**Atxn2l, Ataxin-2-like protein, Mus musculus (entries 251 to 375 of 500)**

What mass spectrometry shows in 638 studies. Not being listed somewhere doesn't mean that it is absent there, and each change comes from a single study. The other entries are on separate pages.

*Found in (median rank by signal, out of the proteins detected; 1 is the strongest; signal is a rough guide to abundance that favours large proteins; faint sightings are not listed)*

  corpus callosum	rank 2300 of 5100 (2 studies, 2200 to 2400)
  forepaw	rank 1900 of 3500 (1 study)
  Y1 cells	rank 1900 of 3400 (1 study)
  intestinal epithelial cells	rank 2800 of 7300 (1 study)
  olfactory bulb	rank 2400 of 5200 (2 studies, 2400 to 2500)
  mini-oocytes	rank 2600 of 6000 (1 study)
  brown adipose tissue	rank 2500 of 5300 (6 studies, 2000 to 3200)
  3T3-L1 adipocytes	rank 1800 of 3000 (1 study)
  right ventricle	rank 2400 of 5000 (2 studies, 2000 to 2800)
  kidney glomerulus	rank 3200 of 8800 (1 study)
  spinal cord	rank 2500 of 5300 (2 studies, 2100 to 2900)
  lung neutrophils	rank 2200 of 4000 (2 studies, 1700 to 2600)
  small intestine epithelium	rank 2300 of 4200 (2 studies, 1700 to 2800)
  subcutaneous white adipose tissue	rank 2800 of 6100 (3 studies, 2000 to 2900)
  gonadal adipose tissue	rank 2900 of 6400 (1 study)
  mixed forebrain culture	rank 2100 of 3300 (1 study)
  back skin	rank 2200 of 3600 (1 study)
  heart	rank 2600 of 4800 (16 studies, middle half 1800 to 2900)
  kidney tubules	rank 2900 of 6100 (2 studies, 2300 to 3500)
  soleus muscle	rank 2600 of 4900 (4 studies, 1400 to 3000)
  brain endothelial cells	rank 2700 of 4900 (4 studies, 1900 to 3500)
  ventral tegmental area	rank 2200 of 3200 (1 study)
  lineage-negative bone marrow cells	rank 2500 of 4000 (1 study)
  left ventricle	rank 2800 of 4900 (3 studies, 1700 to 3000)
  preosteoclasts	rank 3000 of 5600 (1 study)
  glomerular endothelial cells	rank 2500 of 4000 (1 study)
  brainstem	rank 2800 of 5000 (2 studies, 2200 to 3400)
  blood myeloid cells	rank 3100 of 6000 (1 study)
  Hoxb8-derived neutrophils	rank 2600 of 3900 (1 study)
  thoracic aorta	rank 3800 of 7900 (1 study)
  splenic red pulp macrophages	rank 3600 of 6400 (1 study)

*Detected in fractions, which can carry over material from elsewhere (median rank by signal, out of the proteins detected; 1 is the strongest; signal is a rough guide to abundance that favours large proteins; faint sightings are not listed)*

  cerebral cortex, cytosol	rank 360 of 8200 (1 study)
  heart, membranes	rank 220 of 2700 (1 study)
  RAW264.7 cells, phagosomes	rank 230 of 2800 (1 study)
  embryonic stem cells, ribosome-associated proteins	rank 130 of 730 (1 study)
  hippocampus, cytosol	rank 470 of 7800 (1 study)
  Engelbreth-Holm-Swarm sarcoma, extracellular matrix	rank 230 of 1600 (1 study)
  embryonic stem cells, ribosome pellet	rank 160 of 730 (1 study)
  J774 macrophages, light membranes	rank 360 of 3100 (1 study)
  bone marrow-derived dendritic cells, phagosomes	rank 320 of 2300 (1 study)
  stem cells, chromatin	rank 440 of 4300 (1 study)
  embryonic stem cells, nucleus	rank 580 of 6700 (1 study)
  iKras PDAC cells, RNA-bound proteins (OOPS interface)	rank 330 of 2200 (1 study)
  embryonic stem cells, acid-extracted histones	rank 250 of 1200 (1 study)
  liver, extracellular matrix	rank 450 of 2800 (1 study)
  embryonic stem cells, cytosol	rank 530 of 3300 (1 study)
  embryonic fibroblasts, chromatin gradient fraction 4	rank 410 of 1900 (1 study)
  cerebral cortex, synaptosomes	rank 870 of 8100 (1 study)
  testis, 80S ribosomes	rank 370 of 1400 (1 study)
  MH-S cells, extracellular vesicles	rank 650 of 4300 (1 study)
  hippocampus, synaptosomes	rank 910 of 8100 (1 study)
  pluripotent stem cells, chromatin	rank 820 of 5600 (1 study)
  embryonic stem cells, mitotic chromosomes	rank 620 of 3100 (1 study)
  embryonic stem cells, nuclear extract	rank 580 of 2700 (1 study)
  mesothelial cells, cytosol	rank 810 of 4200 (1 study)
  bone marrow, cytoplasm	rank 1100 of 7300 (1 study)
  hepatic stellate cells, cytosol	rank 740 of 3100 (1 study)
  lung, extracellular vesicles	rank 800 of 3600 (1 study)
  iKras PDAC cells, OOPS organic phase	rank 740 of 2600 (1 study)
  C2C12 cells, cytoplasm	rank 1200 of 6900 (1 study)
  primary myoblasts, cytoplasm	rank 940 of 3800 (1 study)
  small intestinal epithelial cells, cytosol	rank 1200 of 4900 (1 study)
  liver, post-nuclear supernatant	rank 1000 of 3800 (1 study)
  bone marrow, membranes	rank 1600 of 8500 (1 study)
  brown adipose tissue, mitochondria	rank 1200 of 4300 (1 study)
  small intestinal epithelial cells, membranes	rank 1500 of 6400 (1 study)
  inferior colliculus, synaptosome-enriched P2 fraction	rank 1300 of 4700 (1 study)
  cerebral cortex, synaptoneurosomes	rank 1800 of 8600 (1 study)
  C2C12 cells, nucleus	rank 1600 of 5800 (1 study)
  mesothelial cells, membranes	rank 1700 of 6000 (1 study)
  liver, nuclear extract	rank 1800 of 6500 (1 study)
  kidney, nuclear extract	rank 1900 of 7200 (1 study)
  lung, nuclear extract	rank 2200 of 7400 (1 study)

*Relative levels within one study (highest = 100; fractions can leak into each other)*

  thymus 100, spleen 40, lung 10
  blastocyst 100, late 1-cell embryo 75, morula 54, MII oocytes 51, down to 4-cell embryo 34
  cultured microglia 100, microglia 63, BV-2 cells 48
  small intestine 100, liver 89, brain 76, spleen 72, down to lung 49
  paw skin 100, dorsal root ganglion 70, dorsal spinal cord 35, sciatic nerve 21
  fractions of neural stem cells: cytosol 100, whole 66, nucleus 27

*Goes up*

  primary B cells from mouse lymph nodes, activated in culture | LPS + IL-4 stimulation vs naive | 1.8-fold (n=3)
  primary B cells from mouse lymph nodes | activated vs naive | 2.6-fold (n=3)
  CD19+ B cells sorted from lymph nodes of adult C57BL/6 mice | LPS and IL-4 (24 h) vs naive | 2-fold (n=3)
  B cells purified from lymph nodes of adult C57BL/6 mice | anti-CD40 (40 h) vs naive | 1.6-fold (n=3)
  B cells purified from lymph nodes of adult C57BL/6 mice | anti-CD40 + IL-4 (40 h) vs naive | 2.1-fold (n=3)
  B cells purified from lymph nodes of adult C57BL/6 mice | anti-IgM (40 h) vs naive | 1.9-fold (n=3)
  B cells purified from lymph nodes of adult C57BL/6 mice | anti-IgM + anti-CD40 (40 h) vs naive | 2.1-fold (n=3); this study has 2 more such comparisons
  blastocysts from C57BL/6J female x PWK/PhJ male mice, cultured in vitro from 8-cell embryos vs full-grown oocytes of C57BL/6J female mice | blastocyst vs full-grown oocyte | 61-fold (n=2)
  naive CD4 T cells sorted from lymph nodes of mice | 24 h anti-CD3/CD28 activation vs resting, wild type | 2.6-fold (n=3)
  CD8+ T cells from wild-type mice | CD3/CD28 stimulation for 48 h vs not stimulated, Foxk1 knockout | 1.7-fold (n=4)
  decellularized extracellular matrix of colon from mice | DSS colitis day 10 vs healthy | 1.8-fold (n=5)
  decellularized extracellular matrix of colon from mice | DSS colitis day 80 vs healthy | 1.9-fold (n=5)
  ribosome-associated proteins enriched by RAPIDASH from mouse E14 embryonic stem cells vs ribosome-containing sucrose cushion pellet from mouse E14 embryonic stem cells | RAPIDASH eluate vs sucrose cushion pellet | 1.5-fold (n=3)
  intestinal epithelial cells isolated from the colon of mice | wild-type Citrobacter rodentium infection vs uninfected | 1.4-fold (n=2)
  liver of C57BL/6N-background mice | Apc/Smad4 intestinal cancer cachexia vs wild-type littermates, males | 1.4-fold (n=2)
  liver of BALB/c nude mice | SEKI melanoma xenograft cachexia vs tumour-free controls, males | 1.4-fold (n=2)
  liver of mice | HPRT1 DsiRNA lipid nanoparticles vs no lipid nanoparticles, wild type | 2.3-fold (n=3)
  livers of adult female mice after 24 h fasting | hepatocyte Tsc1 knockout with RagA GTP vs wild type | 1.6-fold (n=4)
  cytoplasmic fraction of livers from 3-month-old C57BL/6 mice | hepatocyte Atg7 knockout with p62 S351A vs control | 1.6-fold
  cytoplasmic fraction of livers from 3-month-old C57BL/6 mice | hepatocyte-specific Atg7 knockout vs control | 1.6-fold
  mouse MBEC4 brain microvascular endothelial cells | low arginine vs normal arginine medium, both with DMSO | 1.5-fold (n=3)
  mouse MBEC4 brain microvascular endothelial cells | low arginine vs normal arginine medium, both with GCN2iB | 1.5-fold (n=3)
  oocyte-like cells (mini-oocytes) induced in culture from mouse embryonic stem cells vs fully grown oocytes collected from ovaries of mice | 4F mini-oocytes (day 21) vs in vivo fully grown oocytes | 2.9-fold (n=3)
  oocyte-like cells (mini-oocytes) induced in culture from mouse embryonic stem cells vs fully grown oocytes collected from ovaries of mice | 8F mini-oocytes (day 21) vs in vivo fully grown oocytes | 2.6-fold (n=3)
  naive CD4+ T cells purified from spleens of mice | 24 h activation with anti-CD3/CD28 vs resting, young mice | 1.6-fold (n=3)
  mouse NIH-3T3 fibroblasts | valinomycin vs vehicle | 1.6-fold (n=3)
  oocytes isolated from mouse ovaries | postnatal day 5 vs day 2 | 2.8-fold (n=6)
  sorted blood reticulocytes of mice | Maea conditional knockout vs wild type | 1.6-fold (n=3)
  sorted blood reticulocytes of mice | Ube2h conditional knockout vs wild type | 2.4-fold (n=3)
  sorted blood reticulocytes of mice | Ypel5 conditional knockout vs wild type | 1.7-fold (n=3)
  sorted blood reticulocytes of mice | Ube2h conditional knockout (Vav1-Cre) vs wild type | 2.4-fold (n=3)
  sorted blood reticulocytes of mice | Maea conditional knockout (Vav1-Cre) vs wild type | 2.9-fold (n=2)
  flow-sorted splenic CD4+ T cells from Plasmodium chabaudi-infected mice at day 6 of infection | activated (CD11a-positive) vs control (CD11a-negative) CD4+ T cells, in wild-type mice | 1.6-fold (n=3)
  flow-sorted splenic CD4+ T cells from Plasmodium chabaudi-infected mice at day 6 of infection | activated (CD11a-positive) vs control (CD11a-negative) CD4+ T cells, in P2rx7 knockout mice | 1.7-fold (n=3)

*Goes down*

  mouse Ba/F3 cells expressing FLT3-ITD with the insertion in the juxtamembrane domain | quizartinib (24 h) vs untreated | 1.7-fold (n=4)
  single pre-implantation mouse embryos | mTOR inhibitor (2 days) vs normal E4.5 | 1.5-fold (n=5)
  single pre-implantation mouse embryos | mTOR inhibitor (5 days) vs normal E4.5 | 1.5-fold (n=4)
  brain of C57BL/6J mice | 4 weeks vs 1 week of age | 1.5-fold (n=9)
  primary cortical neurons cultured from E16.5 C57BL/6 mouse embryos | NMDA-induced chemical LTD vs untreated | 1.5-fold (n=4)
  mouse embryonic fibroblasts and early iPSC colonies during reprogramming with Yamanaka factors | CYLD-deficient vs wild-type, day 3 of reprogramming | 1.6-fold (n=3)
  cultured early preimplantation embryos of mice | cycloheximide (9 h) vs untreated (9 h) | 2.4-fold (n=2)
  cultured early preimplantation embryos of mice | cycloheximide (12 h) vs untreated (12 h) | 2.3-fold (n=2)
  immortalized mouse embryonic fibroblasts | Clpp knockout plus Lonp1 knockdown vs control | 1.6-fold (n=3)
  murine embryonic fibroblasts | Atxn2l knockout vs wild type | quantified only in wild type (n=5)
  mouse embryonic stem cell-derived gastruloids | 120 h vs 0 h | 1.6-fold (n=3)
  neutrophils differentiated from mouse Hoxb8 cells for 4 days vs mouse Hoxb8 cell-derived progenitors, before differentiation | day 4 neutrophils vs day 0 progenitors, control cells | 1.5-fold (n=3)